# Mouse lung proteome four days after pandemic H1N1 influenza infection compared with mock

C57BL/6J mice aged 22 weeks were infected intranasally with the 2009 pandemic H1N1 strain A/California/04/2009 or given buffer alone. Lungs were collected four days later and analysed by label-free mass spectrometry. By this time the virus has spread through the airways and inflammation is building.

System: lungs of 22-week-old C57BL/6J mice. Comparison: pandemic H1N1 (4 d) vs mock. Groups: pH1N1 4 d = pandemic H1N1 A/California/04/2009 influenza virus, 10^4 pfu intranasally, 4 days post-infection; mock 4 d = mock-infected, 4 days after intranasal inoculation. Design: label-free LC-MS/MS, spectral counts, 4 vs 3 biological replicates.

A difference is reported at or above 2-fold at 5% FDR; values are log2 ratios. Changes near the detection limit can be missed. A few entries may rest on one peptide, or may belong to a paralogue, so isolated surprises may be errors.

Of 3923 proteins tested, 1 was higher and none lower in “pH1N1 4 d” than in “mock 4 d”.

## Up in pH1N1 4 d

| Symbol | Description | Log2 fold change | Consistent replicates | q |
| --- | --- | --- | --- | --- |
| C3 | Complement C3 | +1.8 | 4/4 | 0.04 |

Complement C3 is the only protein that passes the threshold. It is made in the liver and by lung cells and rises with inflammation and leakage of plasma into the airspaces. C3 also varies among the mock-inoculated lungs, so the size of the increase should be read with caution.